# Indolmycin versus vehicle in Plasmodium falciparum-infected erythrocytes, 44 hours into the second cycle

P. falciparum 3D7-infected human erythrocytes were treated with 50 µM indolmycin or DMSO for 30 hours and sampled 88 hours after drug addition, late in the second cycle. At this point treated parasites are failing because indolmycin blocks apicoplast translation, which starves them of isoprenoids. Without isoprenoids, proteins that direct vesicle traffic to the digestive vacuole are no longer prenylated.

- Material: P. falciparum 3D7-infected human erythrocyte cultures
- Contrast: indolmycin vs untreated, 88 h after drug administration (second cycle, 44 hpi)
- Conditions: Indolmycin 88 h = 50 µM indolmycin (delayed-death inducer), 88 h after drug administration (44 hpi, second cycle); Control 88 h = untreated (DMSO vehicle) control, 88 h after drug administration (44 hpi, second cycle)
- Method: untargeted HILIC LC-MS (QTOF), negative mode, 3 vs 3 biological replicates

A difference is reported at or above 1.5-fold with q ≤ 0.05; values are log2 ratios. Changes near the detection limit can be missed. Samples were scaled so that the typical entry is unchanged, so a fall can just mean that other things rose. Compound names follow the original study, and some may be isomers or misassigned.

Of 152 compounds tested, 7 were higher and 34 lower in “Indolmycin 88 h” than in “Control 88 h”.

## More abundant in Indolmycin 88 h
CMP: +1.9, 3/3 agree; Phosphorylcholine: +1.8, 3/3 agree; Dihydroxyacetone phosphate: +1.4, 3/3 agree; gamma-Glutamylcysteine: +1.2, 3/3 agree; dTTP: +1.2, 3/3 agree; Pantothenic acid: +1.1, 3/3 agree; CDP: +0.9, 3/3 agree.

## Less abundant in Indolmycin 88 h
Val-Asp-Glu-Val-Gly: -3.8, 3/3 agree; Pro-Val-Gln: -3.4, 3/3 agree; Farnesyl pyrophosphate: -3.4, 2/2 agree; Pro-Glu-Glu: -3.4, 3/3 agree; His-Leu-Asp: -3.1, 3/3 agree; Pro-Val-Asn-Phe: -3.1, 3/3 agree; Pro-Asn-Ala-Leu-Ser: -3.0, 3/3 agree; Deoxyribose 5-phosphate: -2.9, 2/2 agree; Pro-Trp-Thr-Gln: -2.9, 3/3 agree; Gly-Gly-Glu-Ala-Leu: -2.7, 3/3 agree; Val-Asp-Pro-Val-Asn-Phe: -2.5, 3/3 agree; His-Val-Asp-Asp: -2.5, 3/3 agree; Pro-Glu-Asn-Phe: -2.4, 3/3 agree; Gly-Pro-Glu: -2.3, 3/3 agree; Pipecolic acid: -2.2, 3/3 agree; Pro-Ala-Val-His: -2.2, 3/3 agree; Pro-Asp: -2.2, 3/3 agree; Thr-Asn-Val-Lys: -2.0, 2/2 agree; His-Val-Asp-Pro-Glu-Asn-Phe: -1.9, 3/3 agree; Ala-Thr: -1.8, 3/3 agree; Val-Leu-Ser-Pro-Ala-Asp: -1.7, 3/3 agree; 2-C-Methyl-D-erythritol 2,4-cyclodiphosphate: -1.4, 3/3 agree; Pro-Val-Gln-Ala: -1.4, 3/3 agree; Pro-Glu-Glu-Lys: -1.2, 3/3 agree; Orotic acid: -1.1, 3/3 agree.
Pro-Ser: -1.1, 3/3 agree; Glu-Glu: -1.0, 3/3 agree; Lactic acid: -0.9, 3/3 agree; LPG 18:0: -0.9, 3/3 agree; Thr-Ser-Lys-Tyr: -0.8, 3/3 agree; Lysine: -0.8, 3/3 agree; Glu-Gly: -0.7, 3/3 agree; O-Acetylserine: -0.7, 3/3 agree; N-Acetylglutamic acid: -0.7, 3/3 agree.

Farnesyl pyrophosphate is about 10.7-fold lower and 2-C-methyl-D-erythritol 2,4-cyclodiphosphate 2.6-fold lower. Haemoglobin-derived peptides drop up to about 14-fold, consistent with impaired feeding. Treated parasites are arresting at this stage, so some differences may reflect general parasite failure; CMP, phosphorylcholine and dihydroxyacetone phosphate are higher.